## Nucleolar and coiled-body phosphoprotein 1 (NOLC1) in Bos taurus

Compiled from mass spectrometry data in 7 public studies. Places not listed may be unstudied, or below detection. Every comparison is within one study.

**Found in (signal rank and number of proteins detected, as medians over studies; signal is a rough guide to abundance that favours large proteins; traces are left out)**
MDBK cells (Bos taurus with Caprine alphaherpesvirus 1) — #280 of 3100 (1 study)
MDBK cells — #340 of 3100 (1 study)
endometrial epithelial cells — #750 of 1700 (1 study)
cumulus cells — #860 of 2100 (1 study)
blastocyst — #1100 of 2200 (2 studies, 950 to 1200)
rumen epithelium — #1700 of 3000 (1 study)
testis — #2500 of 4400 (1 study)